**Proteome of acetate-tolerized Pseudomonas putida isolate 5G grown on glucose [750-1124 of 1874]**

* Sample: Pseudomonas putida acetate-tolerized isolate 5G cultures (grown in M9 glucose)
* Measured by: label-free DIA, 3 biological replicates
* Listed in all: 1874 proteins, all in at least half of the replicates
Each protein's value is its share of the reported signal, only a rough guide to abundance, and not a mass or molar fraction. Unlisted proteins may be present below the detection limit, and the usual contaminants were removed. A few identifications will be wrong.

| Symbol | Description | Amount (%) | Seen in |
| --- | --- | --- | --- |
| PP_4268 | Nucleoid-associated protein PP_4268 | 0.02 | 3/3 |
| gnd | 6-phosphogluconate dehydrogenase | 0.02 | 3/3 |
| dnaX | DNA polymerase III, gamma and tau subunits | 0.02 | 3/3 |
| mmsA-1 | Methylmalonate-semialdehyde dehydrogenase | 0.02 | 3/3 |
| fadB | Fatty acid oxidation complex subunit alpha | 0.02 | 3/3 |
| parE | DNA topoisomerase 4 subunit B | 0.02 | 3/3 |
| hslV | ATP-dependent protease subunit HslV | 0.02 | 3/3 |
| PP_1347 | Glutathione S-transferase family protein | 0.02 | 3/3 |
| PP_1481 | Betaine aldehyde dehydrogenase, putative | 0.02 | 3/3 |
| PP_2007 | P-47-related protein | 0.02 | 3/3 |
| cstA | Carbon starvation protein CstA | 0.02 | 3/3 |
| PP_4147 | Peptide ABC transporter, periplamic peptide-binding protein | 0.02 | 3/3 |
| PP_2238 | Peptidase, M24 family protein | 0.02 | 3/3 |
| radA | DNA repair protein radA | 0.02 | 3/3 |
| pdxH | Pyridoxine/pyridoxamine 5'-phosphate oxidase | 0.02 | 3/3 |
| PP_4588 | Nitroreductase family protein | 0.02 | 3/3 |
| rlmL | Ribosomal RNA large subunit methyltransferase K/L | 0.019 | 3/3 |
| PP_1423 | tRNA-modifying protein YgfZ | 0.019 | 3/3 |
| folP | Dihydropteroate synthase | 0.019 | 3/3 |
| PP_1795 | Uncharacterized protein | 0.019 | 3/3 |
| ohr | Organic hydroperoxide resistance protein | 0.019 | 3/3 |
| gshB | Glutathione synthetase | 0.019 | 3/3 |
| aroC | Chorismate synthase | 0.019 | 3/3 |
| PP_1314 | Oxidoreductase, aldo/keto reductase family | 0.019 | 3/3 |
| mioC | MioC protein | 0.019 | 3/3 |
| PP_2867 | Pyridine nucleotide-disulphide oxidoreductase family protein | 0.019 | 3/3 |
| PP_0949 | Nucleotide-binding protein PP_0949 | 0.019 | 3/3 |
| pcnB | Poly(A) polymerase I | 0.019 | 3/3 |
| mnmA | tRNA-specific 2-thiouridylase MnmA | 0.019 | 3/3 |
| thrB | Homoserine kinase | 0.019 | 3/3 |
| PP_0428 | HIT family protein | 0.019 | 3/3 |
| nadB | L-aspartate oxidase | 0.019 | 3/3 |
| nudE | ADP compound hydrolase | 0.019 | 3/3 |
| PP_3638 | Acyl-CoA dehydrogenase, putative | 0.019 | 3/3 |
| PP_3558 | Amino acid transporter, periplasmic amino acid-binding protein, putative | 0.019 | 3/3 |
| PP_1720 | Alcohol dehydrogenase, zinc-containing | 0.019 | 3/3 |
| elbB | Enhancing lycopene biosynthesis protein 2 | 0.018 | 3/3 |
| PP_2331 | Inactive transglutaminase fused to 7 transmembrane helices | 0.018 | 3/3 |
| PP_4067 | Acetyl-CoA carboxylase, biotin carboxylase, putative | 0.018 | 3/3 |
| cumA | Multicopper oxidase | 0.018 | 3/3 |
| PP_4766 | ATP-dependent RNA helicase, DEAD box family | 0.018 | 3/3 |
| algC | Phosphomannomutase/phosphoglucomutase | 0.018 | 3/3 |
| PP_4017 | JmjC domain-containing protein | 0.018 | 3/3 |
| PP_1494 | Response regulator/GGDEF domain protein | 0.018 | 3/3 |
| PP_0759 | Peptidase M48 domain-containing protein | 0.018 | 3/3 |
| PP_4421 | Aminotransferase, class III | 0.018 | 3/3 |
| PP_3097 | Type VI secretion system baseplate subunit TssF | 0.018 | 3/3 |
| greA | Transcription elongation factor GreA | 0.018 | 3/3 |
| hmp | Flavohemoprotein | 0.018 | 3/3 |
| lipB | Octanoyltransferase | 0.018 | 3/3 |
| era | GTPase Era | 0.018 | 3/3 |
| glpK | Glycerol kinase | 0.018 | 3/3 |
| PP_1895 | ABC transporter, ATP-binding protein | 0.018 | 3/3 |
| coaBC | Phosphopantothenoylcysteine decarboxylase/phosphopantothenate--cysteine ligase | 0.018 | 3/3 |
| xthA | Exodeoxyribonuclease III | 0.018 | 3/3 |
| metY | O-acetylhomoserine sulfhydrylase | 0.018 | 3/3 |
| braF | Branched-chain amino acid ABC transporter, ATP-binding protein | 0.018 | 3/3 |
| PP_2933 | Glutathione S-transferase family protein | 0.018 | 3/3 |
| PP_0852 | Transcriptional regulator, Cro/CI family | 0.018 | 3/3 |
| prfA | Peptide chain release factor 1 | 0.018 | 3/3 |
| PP_0482 | Ferroxidase | 0.018 | 3/3 |
| PP_1789 | Hydrolase, haloacid dehalogenase-like family | 0.018 | 3/3 |
| PP_5184 | Glutamine synthetase, putative | 0.018 | 3/3 |
| acoB | Acetoin dehydrogenase, beta subunit | 0.018 | 3/3 |
| PP_5392 | Beta-propeller fold lactonase family protein | 0.018 | 3/3 |
| ribA | GTP cyclohydrolase-2 | 0.018 | 3/3 |
| PP_2099 | DUF469 domain-containing protein | 0.017 | 3/3 |
| PP_0183 | Glutathione S-transferase family protein | 0.017 | 3/3 |
| PP_4517 | YecA family protein | 0.017 | 3/3 |
| cspA-1 | Cold shock protein CspA | 0.017 | 3/3 |
| PP_2442 | UPF0502 protein PP_2442 | 0.017 | 3/3 |
| PP_0111 | Sco1/SenC family protein | 0.017 | 3/3 |
| dacB | D-alanyl-D-alanine carboxypeptidase | 0.017 | 3/3 |
| cmpX | CmpX protein | 0.017 | 3/3 |
| aruG | Arginine N-succinyltransferase | 0.017 | 3/3 |
| tolQ | Biopolymer transport protein TolQ | 0.017 | 3/3 |
| nagZ | Beta-hexosaminidase | 0.017 | 3/3 |
| fmt | Methionyl-tRNA formyltransferase | 0.017 | 3/3 |
| PP_3957 | Choline/carnitine/betaine transporter family protein | 0.017 | 3/3 |
| astD | N-succinylglutamate 5-semialdehyde dehydrogenase | 0.017 | 3/3 |
| hisH | Imidazole glycerol phosphate synthase subunit HisH | 0.017 | 3/3 |
| PP_1113 | Pyridoxal-phosphate dependent enzyme family protein | 0.017 | 3/3 |
| PP_1992 | Semialdehyde dehydrogenase family protein | 0.017 | 3/3 |
| PP_0202 | CBS domain protein | 0.017 | 3/3 |
| dnaE | DNA-directed DNA polymerase | 0.017 | 3/3 |
| betB | Betaine aldehyde dehydrogenase | 0.017 | 3/3 |
| astB | N-succinylarginine dihydrolase | 0.017 | 3/3 |
| PP_1518 | DUF4197 domain-containing protein | 0.017 | 3/3 |
| gcvT | Aminomethyltransferase | 0.017 | 3/3 |
| PP_0370 | Acyl-CoA dehydrogenase family protein | 0.017 | 3/3 |
| gor | Glutathione reductase | 0.017 | 3/3 |
| trmJ | tRNA (cytidine/uridine-2'-O-)-methyltransferase TrmJ | 0.016 | 3/3 |
| lnt | Apolipoprotein N-acyltransferase | 0.016 | 3/3 |
| pyrR | Transcriptional regulator PyrR | 0.016 | 3/3 |
| ivd | Isovaleryl-CoA dehydrogenase | 0.016 | 3/3 |
| glnD | Bifunctional uridylyltransferase/uridylyl-removing enzyme | 0.016 | 3/3 |
| PP_3786 | Aminotransferase | 0.016 | 3/3 |
| PP_4937 | Toluene tolerance protein | 0.016 | 3/3 |
| PP_5084 | Penicillin-binding protein | 0.016 | 3/3 |
| PP_0581 | 3-oxoacyl-(Acyl-carrier-protein) reductase | 0.016 | 3/3 |
| PP_3649 | Transcriptional regulator, GntR family | 0.016 | 3/3 |
| ttcA | tRNA-cytidine(32) 2-sulfurtransferase | 0.016 | 3/3 |
| PP_0321 | L-threonine aldolase | 0.016 | 3/3 |
| PP_0657 | Amino acid ABC transporter, periplasmic amino acid-binding protein, putative | 0.016 | 3/3 |
| bkdB | 2-oxoisovalerate dehydrogenase, lipoamide acyltransferase component | 0.016 | 3/3 |
| PP_1348 | MutT/nudix family protein/thiamine-phosphate pyrophosphorylase, putative | 0.016 | 3/3 |
| PP_3768 | Shikimate 5-dehydrogenase/quinate 5-dehydrogenase family protein | 0.016 | 3/3 |
| tpiA | Triosephosphate isomerase | 0.016 | 3/3 |
| PP_1078 | ABC transporter, ATP-binding protein, putative | 0.016 | 3/3 |
| PP_5112 | Zinc protease, putative | 0.016 | 3/3 |
| PP_2947 | Transcriptional regulator MvaT, P16 subunit, putative | 0.016 | 3/3 |
| PP_1763 | Oxidoreductase, short chain dehydrogenase/reductase family | 0.016 | 3/3 |
| PP_4704 | DUF748 domain-containing protein | 0.016 | 3/3 |
| PP_4911 | ABC-type transport auxiliary lipoprotein component domain-containing protein | 0.016 | 3/3 |
| PP_1232 | Putative beta-barrel assembly-enhancing protease | 0.016 | 3/3 |
| PP_4802 | UPF0250 protein PP_4802 | 0.016 | 3/3 |
| PP_1236 | Glycine cleavage system transcriptional repressor, putative | 0.016 | 3/3 |
| PP_3107 | DUF1795 domain-containing protein | 0.016 | 3/3 |
| PP_4198 | OmpA family protein | 0.016 | 3/3 |
| nusB | Transcription antitermination protein NusB | 0.016 | 3/3 |
| PP_0888 | Response regulator | 0.016 | 3/3 |
| ttg2C | Toluene tolerance ABC transporter, periplasmic substrate-binding protein | 0.015 | 3/3 |
| PP_4849 | DnaK protein, putative | 0.015 | 3/3 |
| infA | Translation initiation factor IF-1 | 0.015 | 3/3 |
| nfuA | Fe/S biogenesis protein NfuA | 0.015 | 3/3 |
| PP_3128 | Exopolysaccharide biosynthesis/transport protein, putative | 0.015 | 3/3 |
| PP_3779 | Transcriptional regulator, LysR family | 0.015 | 2/3 |
| PP_0658 | Homocysteine S-methyltransferase family protein | 0.015 | 3/3 |
| PP_0756 | Phospholipid/glycerol acyltransferase domain-containing protein | 0.015 | 3/3 |
| PP_4682 | Lipoprotein, putative | 0.015 | 3/3 |
| PP_3288 | Universal stress protein family | 0.015 | 3/3 |
| ttgC | Probable efflux pump outer membrane protein TtgC | 0.015 | 3/3 |
| PP_2220 | C4-type zinc finger protein, DksA/TraR family | 0.015 | 3/3 |
| PP_1616 | D-isomer specific 2-hydroxyacid dehydrogenase family protein | 0.015 | 3/3 |
| prpD | 2-methylcitrate dehydratase | 0.015 | 3/3 |
| PP_4983 | Flavin-containing monamine oxidase family protein | 0.015 | 3/3 |
| PP_5008 | Polyhydroxyalkanoate granule-associated protein GA1 | 0.015 | 3/3 |
| PP_4959 | Sensory box protein/response regulator | 0.015 | 3/3 |
| PP_3530 | S-ureidoglycine aminohydrolase | 0.015 | 3/3 |
| PP_0747 | Hypoxanthine phosphoribosyltransferase, putative | 0.015 | 3/3 |
| PP_4969 | DUF1090 domain-containing protein | 0.015 | 3/3 |
| pta | Phosphate acetyltransferase | 0.015 | 3/3 |
| amgK | N-acetylmuramate/N-acetylglucosamine kinase | 0.015 | 3/3 |
| PP_0725 | TPR domain protein | 0.015 | 3/3 |
| gmhB | D-glycero-beta-D-manno-heptose-1,7-bisphosphate 7-phosphatase | 0.015 | 3/3 |
| pedE | Quinoprotein alcohol dehydrogenase PedE | 0.015 | 3/3 |
| PP_4819 | Zinc finger/thioredoxin putative domain-containing protein | 0.015 | 3/3 |
| PP_1663 | Dehydrogenase | 0.015 | 3/3 |
| PP_0956 | Phosphatase, YrbI family | 0.015 | 3/3 |
| PP_0165 | GGDEF domain protein | 0.015 | 3/3 |
| gloA | Lactoylglutathione lyase | 0.015 | 3/3 |
| PP_2081 | Putative phosphoenolpyruvate synthase regulatory protein | 0.015 | 3/3 |
| thyA | Thymidylate synthase | 0.015 | 3/3 |
| PP_0116 | Lipoprotein, putative | 0.015 | 3/3 |
| PP_2936 | ABC transporter, ATP-binding protein | 0.015 | 3/3 |
| PP_1901 | UPF0434 protein PP_1901 | 0.015 | 3/3 |
| secF | Protein-export membrane protein SecF | 0.015 | 3/3 |
| PP_3145 | DUF3313 domain-containing protein | 0.015 | 3/3 |
| hemF | Oxygen-dependent coproporphyrinogen-III oxidase | 0.015 | 3/3 |
| PP_3765 | Transcriptional regulator MvaT, P16 subunit, putative | 0.015 | 3/3 |
| glgE | Alpha-1,4-glucan:maltose-1-phosphate maltosyltransferase | 0.015 | 3/3 |
| PP_3922 | SohB protein, peptidase U7 family | 0.014 | 3/3 |
| PP_1790 | Acylneuraminate cytidylyltransferase, putative | 0.014 | 3/3 |
| PP_2486 | NADH-dependent flavin oxidoreductase, Oye family | 0.014 | 3/3 |
| PP_0259 | Hydrolase, haloacid dehalogenase-like family | 0.014 | 3/3 |
| PP_2182 | ProQ/FinO domain-containing protein | 0.014 | 3/3 |
| hemN | Coproporphyrinogen-III oxidase | 0.014 | 3/3 |
| glpR | Glycerol-3-phosphate regulon repressor | 0.014 | 3/3 |
| fabZ | 3-hydroxyacyl-[acyl-carrier-protein] dehydratase FabZ | 0.014 | 3/3 |
| msbA | ATP-dependent lipid A-core flippase | 0.014 | 3/3 |
| PP_3787 | Beta-ketoacyl-[acyl-carrier-protein] synthase III N-terminal domain-containing protein | 0.014 | 3/3 |
| phoP | Transcriptional regulatory protein PhoP | 0.014 | 3/3 |
| PP_4483 | Basic amino acid ABC transporter, ATP-binding protein | 0.014 | 3/3 |
| PP_0382 | Carbon-nitrogen hydrolase family protein | 0.014 | 3/3 |
| cioA | Ubiquinol oxidase subunit I, cyanide insensitive | 0.014 | 3/3 |
| PP_3415 | Transcriptional regulator, LacI family | 0.014 | 3/3 |
| catA | Catechol 1,2-dioxygenase | 0.014 | 3/3 |
| PP_4277 | Transcriptional regulator, GntR family | 0.014 | 3/3 |
| PP_4919 | MutT/nudix family protein | 0.014 | 3/3 |
| metN1 | Methionine import ATP-binding protein MetN 1 | 0.014 | 3/3 |
| purN | Phosphoribosylglycinamide formyltransferase | 0.014 | 3/3 |
| PP_4570 | Aspartyl/asparaginy/proline hydroxylase domain-containing protein | 0.014 | 3/3 |
| PP_1987 | Methlytransferase, UbiE/COQ5 family | 0.014 | 3/3 |
| rlmB | 23S rRNA (guanosine-2'-O-)-methyltransferase RlmB | 0.014 | 3/3 |
| mvaB | Hydroxymethylglutaryl-CoA lyase | 0.014 | 3/3 |
| PP_1358 | Heme iron utilization protein | 0.014 | 3/3 |
| PP_0673 | Uncharacterized protein | 0.014 | 3/3 |
| PP_0820 | Acetyltransferase, GNAT family | 0.014 | 3/3 |
| ccoP-1 | Cbb3-type cytochrome c oxidase subunit | 0.014 | 3/3 |
| PP_2364 | Peptidase M14 domain-containing protein | 0.014 | 3/3 |
| PP_0112 | ABC transporter, periplasmic binding protein, putative | 0.014 | 3/3 |
| PP_3155 | Outer membrane ferric siderophore receptor, putative | 0.014 | 3/3 |
| PP_1066 | Sigma-54 dependent response regulator | 0.013 | 3/3 |
| PP_4872 | UPF0313 protein PP_4872 | 0.013 | 3/3 |
| hprA | Glycerate dehydrogenase | 0.013 | 3/3 |
| trpG | Anthranilate synthase, component II | 0.013 | 3/3 |
| PP_0501 | NAD-dependent epimerase/dehydratase family protein | 0.013 | 3/3 |
| PP_4642 | Cyclic diguanosine monophosphate-binding protein | 0.013 | 3/3 |
| PP_4639 | CobW/P47K family protein | 0.013 | 3/3 |
| PP_3761 | Sensor histidine kinase/response regulator | 0.013 | 3/3 |
| PP_0002 | Uncharacterized protein PP_0002 | 0.013 | 3/3 |
| PP_4563 | S1 motif domain-containing protein | 0.013 | 3/3 |
| malQ | 4-alpha-glucanotransferase | 0.013 | 3/3 |
| dctA | C4-dicarboxylate transport protein | 0.013 | 3/3 |
| mrcB | Penicillin-binding protein 1B | 0.013 | 3/3 |
| betA | Oxygen-dependent choline dehydrogenase | 0.013 | 3/3 |
| PP_2536 | Glutathione S-transferase family protein | 0.013 | 3/3 |
| PP_4223 | Diaminobutyrate-2-oxoglutarate transaminase | 0.013 | 3/3 |
| panB | 3-methyl-2-oxobutanoate hydroxymethyltransferase | 0.013 | 3/3 |
| uvrB | UvrABC system protein B | 0.013 | 3/3 |
| cobL | Precorrin-6Y C5,15-methyltransferase (Decarboxylating) | 0.013 | 2/3 |
| PP_1486 | Polyamine ABC transporter, periplasmic polyamine-binding protein | 0.013 | 3/3 |
| kdsA2 | 2-dehydro-3-deoxyphosphooctonate aldolase 2 | 0.013 | 3/3 |
| ribE-1 | Riboflavin synthase, alpha subunit | 0.013 | 3/3 |
| PP_0283 | Amino acid ABC transporter, ATP-binding protein | 0.013 | 3/3 |
| PP_3705 | Uncharacterized protein | 0.013 | 3/3 |
| PP_1389 | Oxaloacetate decarboxylase | 0.013 | 3/3 |
| PP_4583 | Peptidase, putative | 0.013 | 3/3 |
| ilvA-2 | L-threonine dehydratase | 0.013 | 3/3 |
| PP_2337 | Aconitate isomerase | 0.013 | 3/3 |
| PP_2396 | DUF4174 domain-containing protein | 0.013 | 3/3 |
| PP_0599 | PqiB family protein | 0.013 | 3/3 |
| PP_1131 | Outer membrane lipoprotein, putative | 0.013 | 3/3 |
| cysE | Serine O-acetyltransferase | 0.012 | 3/3 |
| PP_3157 | Inositol monophosphatase family protein | 0.012 | 3/3 |
| sspA | Stringent starvation protein A | 0.012 | 3/3 |
| rsmA | Ribosomal RNA small subunit methyltransferase A | 0.012 | 3/3 |
| PP_2310 | Methyl-accepting chemotaxis transducer | 0.012 | 3/3 |
| PP_3707 | DUF6602 domain-containing protein | 0.012 | 3/3 |
| hupA | DNA-binding protein HU-alpha | 0.012 | 3/3 |
| PP_3406 | Acetyltransferase, GNAT family | 0.012 | 3/3 |
| rsmC | Ribosomal RNA small subunit methyltransferase C | 0.012 | 3/3 |
| PP_0127 | Thiol:disulfide interchange protein | 0.012 | 3/3 |
| trmB | tRNA (guanine-N(7)-)-methyltransferase | 0.012 | 3/3 |
| PP_3788 | Non-ribosomal peptide synthetase, putative | 0.012 | 3/3 |
| PP_4260 | FixH family protein | 0.012 | 3/3 |
| PP_0982 | Lipopolysaccharide export system permease protein LptF | 0.012 | 3/3 |
| rimP | Ribosome maturation factor RimP | 0.012 | 3/3 |
| PP_0841 | Rrf2 family protein | 0.012 | 3/3 |
| PP_1659 | Cytochrome C | 0.012 | 3/3 |
| PP_2144 | Transcriptional regulator, TetR family | 0.012 | 3/3 |
| PP_1060 | Glutamate synthase, large subunit, putative | 0.012 | 3/3 |
| PP_2379 | Sco1/SenC family protein | 0.012 | 3/3 |
| rnk | Nucleoside diphosphate kinase regulator | 0.012 | 3/3 |
| rph | Ribonuclease PH | 0.012 | 3/3 |
| ttg2D | Toluene-tolerance protein | 0.012 | 3/3 |
| mnmE | tRNA modification GTPase MnmE | 0.012 | 3/3 |
| PP_1821 | Glutathione S-transferase family protein | 0.012 | 3/3 |
| rlmJ | Ribosomal RNA large subunit methyltransferase J | 0.012 | 3/3 |
| PP_1866 | Phospho-2-dehydro-3-deoxyheptonate aldolase, class II | 0.012 | 3/3 |
| cysM | Cysteine synthase | 0.012 | 3/3 |
| PP_2189 | DUF883 domain-containing protein | 0.012 | 3/3 |
| apt | Adenine phosphoribosyltransferase | 0.012 | 3/3 |
| PP_0412 | Polyamine ABC transporter, periplasmic polyamine-binding protein | 0.012 | 3/3 |
| PP_1476 | YaeQ family protein | 0.012 | 3/3 |
| rubB | Rubredoxin reductase | 0.012 | 3/3 |
| PP_2130 | Soluble lytic transglycosylase, putative | 0.012 | 3/3 |
| cyaY | Iron-sulfur cluster assembly protein CyaY | 0.012 | 3/3 |
| PP_4910 | Histidine kinase | 0.012 | 3/3 |
| PP_1658 | Nucleoprotein/polynucleotide-associated enzyme | 0.012 | 3/3 |
| ppsD | Non-ribosomal siderophore peptide synthetase | 0.012 | 3/3 |
| rpmE | Large ribosomal subunit protein bL31 | 0.012 | 3/3 |
| pcaD | 3-oxoadipate enol-lactone hydrolase | 0.011 | 3/3 |
| prmB | 50S ribosomal protein L3 glutamine methyltransferase | 0.011 | 3/3 |
| PP_0592 | Oxidoreductase, short chain dehydrogenase/reductase family | 0.011 | 3/3 |
| recQ | ATP-dependent DNA helicase RecQ | 0.011 | 3/3 |
| cadA-2 | Cadmium translocating P-type ATPase | 0.011 | 3/3 |
| iscA | Iron-binding protein IscA | 0.011 | 3/3 |
| lolD | Lipoprotein-releasing system ATP-binding protein LolD | 0.011 | 3/3 |
| metXS | Homoserine O-succinyltransferase | 0.011 | 3/3 |
| ttg2A | Toluene tolerance ABC efflux transporter, ATP-binding protein | 0.011 | 3/3 |
| PP_1910 | Large ribosomal RNA subunit accumulation protein YceD | 0.011 | 3/3 |
| PP_3806 | Hydrolase, isochorismatase family | 0.011 | 3/3 |
| thiI | tRNA sulfurtransferase | 0.011 | 3/3 |
| PP_0017 | Transcriptional regulator MvaT, P16 subunit, putative | 0.011 | 3/3 |
| PP_4950 | Metalloprotease TldD/E C-terminal domain-containing protein | 0.011 | 3/3 |
| PP_1983 | Sensory box protein | 0.011 | 3/3 |
| PP_5114 | Ribosomal RNA small subunit methyltransferase D | 0.011 | 3/3 |
| fadA | 3-ketoacyl-CoA thiolase | 0.011 | 3/3 |
| dppD | Dipeptide ABC transporter, ATP-binding protein | 0.011 | 3/3 |
| PP_0103 | Cytochrome c oxidase subunit 2 | 0.011 | 3/3 |
| PP_1668 | DnaA family protein | 0.011 | 3/3 |
| eco | Ecotin | 0.011 | 3/3 |
| PP_0973 | Nucleoid-associated protein PP_0973 | 0.011 | 3/3 |
| darP | Dual-action ribosomal maturation protein DarP | 0.011 | 3/3 |
| PP_1302 | GTP cyclohydrolase 1 type 2 homolog | 0.011 | 3/3 |
| ribD | Riboflavin biosynthesis protein RibD | 0.011 | 3/3 |
| thiD | Phosphomethylpyrimidine kinase | 0.011 | 3/3 |
| PP_4476 | Topoisomerase II | 0.011 | 3/3 |
| mscL | Large-conductance mechanosensitive channel | 0.011 | 3/3 |
| cspD | Cold-shock protein CspD | 0.011 | 3/3 |
| PP_0126 | Cytochrome c4 | 0.011 | 3/3 |
| PP_4575 | Urea amidolyase-related protein | 0.011 | 3/3 |
| PP_3232 | Acetyltransferase, GNAT family | 0.01 | 3/3 |
| PP_4243 | Pyoverdine synthetase | 0.01 | 3/3 |
| PP_2550 | Probable transcriptional regulatory protein PP_2550 | 0.01 | 3/3 |
| PP_4054 | DUF2934 domain-containing protein | 0.01 | 3/3 |
| lpxB | Lipid-A-disaccharide synthase | 0.01 | 3/3 |
| PP_1598 | Zinc metalloprotease | 0.01 | 3/3 |
| nudC | NAD-capped RNA hydrolase NudC | 0.01 | 3/3 |
| pip | Proline iminopeptidase | 0.01 | 3/3 |
| PP_3186 | Transcriptional activator, putative | 0.01 | 3/3 |
| ftsE | Cell division ABC transporter, ATP-binding protein FtsE | 0.01 | 3/3 |
| minE | Cell division topological specificity factor | 0.01 | 3/3 |
| atpB | ATP synthase subunit a | 0.01 | 3/3 |
| PP_0765 | Adhesin | 0.01 | 3/3 |
| PP_0803 | Protein secretion ABC efflux system, membrane fusion protein | 0.01 | 3/3 |
| PP_5153 | Fumarylacetoacetate hydrolase family protein | 0.01 | 3/3 |
| ribF | Riboflavin biosynthesis protein | 0.01 | 3/3 |
| sspB | Stringent starvation protein B | 0.01 | 3/3 |
| PP_3234 | Heat shock protein, HSP20 family | 0.01 | 3/3 |
| PP_5039 | DUF924 domain-containing protein | 0.01 | 3/3 |
| PP_0773 | OmpA family protein | 0.01 | 3/3 |
| PP_1832 | 1,2-dihydroxy-3-keto-5-methylthiopentene dioxygenase | 0.01 | 3/3 |
| PP_1775 | Metallo-beta-lactamase family protein | 0.01 | 3/3 |
| bioF | 8-amino-7-oxononanoate synthase | 0.01 | 3/3 |
| PP_1289 | UPF0246 protein PP_1289 | 0.01 | 3/3 |
| PP_4720 | RNA binding protein | 0.0099 | 3/3 |
| PP_3156 | Universal stress protein family | 0.0099 | 3/3 |
| PP_4939 | Glycosyltransferase family 2 protein | 0.0099 | 3/3 |
| PP_0939 | Carbon-nitrogen hydrolase family protein | 0.0099 | 3/3 |
| PP_1475 | CAIB/BAIF family protein | 0.0099 | 3/3 |
| gshA | Glutamate--cysteine ligase | 0.0099 | 3/3 |
| PP_3096 | Type VI secretion system baseplate subunit TssG | 0.0099 | 3/3 |
| PP_4760 | Alcohol dehydrogenase, zinc-containing | 0.0099 | 3/3 |
| miaA | tRNA dimethylallyltransferase | 0.0099 | 3/3 |
| PP_1822 | GST N-terminal domain-containing protein | 0.0098 | 3/3 |
| ssuF | Organosulfonate utilization protein SsuF | 0.0098 | 3/3 |
| algT | RNA polymerase sigma factor | 0.0098 | 3/3 |
| PP_4692 | Aminotransferase, class I | 0.0098 | 3/3 |
| ccoO-2 | Cytochrome c oxidase, cbb3-type, subunit II | 0.0098 | 3/3 |
| dapF-1 | Diaminopimelate epimerase | 0.0098 | 3/3 |
| PP_1646 | Thioredoxin, putative | 0.0098 | 3/3 |
| ihfA | Integration host factor subunit alpha | 0.0098 | 3/3 |
| PP_1510 | Carboxyvinyl-carboxyphosphonate phosphorylmutase, putative | 0.0097 | 3/3 |
| PP_0848 | Donor of Fe2+ and regulator of cysteine desulfurase activity | 0.0097 | 3/3 |
| hemH | Ferrochelatase | 0.0096 | 3/3 |
| PP_0541 | Acetyltransferase, GNAT family | 0.0096 | 3/3 |
| PP_2432 | Oxygen-insensitive NAD(P)H nitroreductase | 0.0096 | 3/3 |
| hflD | High frequency lysogenization protein HflD homolog | 0.0096 | 3/3 |
| algN | Sigma factor algU regulatory protein AlgN | 0.0095 | 3/3 |
| PP_0859 | Carbon-nitrogen hydrolase family protein | 0.0095 | 3/3 |
| PP_3166 | Catechol 1,2-dioxygenase | 0.0095 | 3/3 |
| selA | L-seryl-tRNA(Sec) selenium transferase | 0.0094 | 3/3 |
| PP_0228 | Serine acetyltransferase | 0.0094 | 3/3 |
| PP_1235 | AhpC/TSA family protein | 0.0094 | 3/3 |
| cmaX | CmaX protein | 0.0094 | 3/3 |
| PP_0354 | CBS domain protein | 0.0094 | 3/3 |
| ccoP-2 | Cbb3-type cytochrome c oxidase subunit | 0.0094 | 3/3 |
| PP_4770 | DUF2076 domain-containing protein | 0.0093 | 3/3 |
| rnt | Ribonuclease T | 0.0093 | 3/3 |
| PP_5273 | Oxidoreductase, putative | 0.0093 | 3/3 |
| metW | Methionine biosynthesis protein | 0.0093 | 3/3 |
| apeB | Probable M18 family aminopeptidase 2 | 0.0092 | 3/3 |
| PP_4871 | Cytokinin riboside 5'-monophosphate phosphoribohydrolase | 0.0092 | 3/3 |
| gcvH2 | Glycine cleavage system H protein 2 | 0.0092 | 3/3 |
| PP_2601 | Transcriptional regulator, IclR family | 0.0092 | 3/3 |
| nlpD | Lipoprotein NlpD | 0.0092 | 3/3 |
| PP_1894 | Glutathione S-transferase family protein | 0.0091 | 3/3 |
| PP_0411 | Polyamine-transporting ATPase | 0.0091 | 3/3 |
| PP_4104 | Glutathione S-transferase family protein | 0.0091 | 3/3 |
| PP_3603 | Transcriptional regulator, GntR family | 0.0091 | 3/3 |
| acsA2 | Acetyl-coenzyme A synthetase 2 | 0.009 | 3/3 |
| PP_1756 | DUF2059 domain-containing protein | 0.009 | 3/3 |
| nadK | NAD kinase | 0.009 | 3/3 |
| PP_1372 | AAA+ ATPase domain-containing protein | 0.009 | 3/3 |
| PP_4938 | Glycosyl transferase, putative | 0.009 | 3/3 |
| PP_4897 | N-acetylmuramoyl-L-alanine amidase | 0.0089 | 3/3 |
| PP_1126 | Hydrolase, putative | 0.0089 | 3/3 |
| hutC | Histidine utilization repressor | 0.0089 | 3/3 |
| PP_1838 | Sulfatase N-terminal domain-containing protein | 0.0089 | 3/3 |
| PP_0893 | ThiJ/PfpI family protein | 0.0089 | 3/3 |
| pilH | Type IV pili response regulator PilH | 0.0088 | 3/3 |
| sbcC | Exonuclease SbcC | 0.0088 | 3/3 |
| algW | HtrA-like protease AlgW | 0.0088 | 3/3 |